## HSD17B7 3beta-hydroxysteroid 3-dehydrogenase in Sus scrofa

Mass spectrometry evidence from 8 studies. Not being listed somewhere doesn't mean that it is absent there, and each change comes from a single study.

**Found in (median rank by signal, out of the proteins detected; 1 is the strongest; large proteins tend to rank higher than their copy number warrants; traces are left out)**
- granulosa cells  #980 of 3100 (1 study)
- anterior pituitary cells  #1500 of 6400 (1 study)
- endometrium  #1700 of 5100 (1 study)
- liver  #1700 of 3700 (2 studies, 850 to 2500)
- caudate nucleus  #3000 of 5100 (1 study)
- pancreas  #3600 of 6000 (1 study)
- pancreatic ductal organoids  #4300 of 8300 (1 study)